1-Methyl-5-imidazoleacetic acid

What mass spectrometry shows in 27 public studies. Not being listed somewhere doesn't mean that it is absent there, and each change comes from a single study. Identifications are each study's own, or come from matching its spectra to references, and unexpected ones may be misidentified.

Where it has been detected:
- blood plasma (Homo sapiens)	8 studies
- blood serum (Mus musculus)	3 studies
- skeletal muscle (Bos taurus)	2 studies
- colon contents (Mus musculus)	2 studies
- cecal contents (Mus musculus)	2 studies
- right ventricle (Rattus norvegicus)	2 studies
- MDCK cells (Canis lupus familiaris)	1 study
- blood serum (Homo sapiens)	1 study
- blood serum (Homo sapiens with Plasmodium falciparum)	1 study
- urine (Homo sapiens)	1 study
- fallopian tube epithelial cells (Homo sapiens)	1 study
- ovarian cancer cells (Homo sapiens)	1 study
- cerebrospinal fluid (Homo sapiens)	1 study
- feces (Homo sapiens)	1 study
- blood plasma (Mus musculus)	1 study
- blood plasma (Mus musculus with Plasmodium chabaudi)	1 study
- cecum (Mus musculus with Escherichia coli)	1 study
- cecum (Mus musculus)	1 study
- cultured kidney cells (Mus musculus)	1 study
- heart (Mus musculus)	1 study
- colon mucosa (Mus musculus)	1 study
- stomach contents (Mus musculus)	1 study
- mid small intestine contents (Mus musculus)	1 study
- distal small intestine contents (Mus musculus)	1 study
- rumen fluid (Ovis aries)	1 study
- blood plasma (Rattus norvegicus)	1 study
- feces (microbial community with Homo sapiens)	1 study

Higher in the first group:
- high-dose glucagon infusion 71 h vs before infusion — blood plasma of healthy adults with overweight or obesity — 2.3x (n=10)
- high-dose glucagon vs placebo, both at 71 h of infusion — blood plasma of healthy adults with overweight or obesity — 2.1x (n=10)
- amoxicillin vs vehicle — luminal contents of the distal small intestine of C57BL/6 mice — 2.6x (n=6)
- week 2 vs week 1 after diagnosis — stool of people with primary Clostridioides difficile infection — 3.7x (n=46)
- week 4 vs week 1 after diagnosis — stool of people with primary Clostridioides difficile infection — 7.5x (n=36)

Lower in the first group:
- 4-day vegetarian diet vs habitual omnivorous diet — blood plasma of healthy omnivorous adult women — 9.2x (n=35)
- amoxicillin vs vehicle — luminal contents of the cecum of C57BL/6 mice — 2.9x (n=6)
- amoxicillin vs vehicle — luminal contents of the colon of C57BL/6 mice — 3.9x (n=5)
- SLU-PP-915 vs vehicle, both after transverse aortic constriction — heart tissue of mice — 2.7x (n=5)
- 4-day vegetarian diet vs habitual omnivorous diet — urine of healthy omnivorous adult women — 6.6x (n=35)